== Plasmodium berghei PBANKA_0503600 60S ribosomal protein L30e, putative ==

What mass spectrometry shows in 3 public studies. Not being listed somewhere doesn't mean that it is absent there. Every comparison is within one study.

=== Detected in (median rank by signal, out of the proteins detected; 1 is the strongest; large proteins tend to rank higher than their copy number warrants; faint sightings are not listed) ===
schizonts	#390 of 1800 (1 study)
zygotes	#350 of 1200 (1 study)
salivary gland (Anopheles gambiae with Plasmodium berghei)	#1900 of 3000 (1 study)

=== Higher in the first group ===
salivary glands of adult female Anopheles gambiae mosquitoes | Plasmodium berghei infection vs uninfected | quantified only in P. berghei infected (n=3)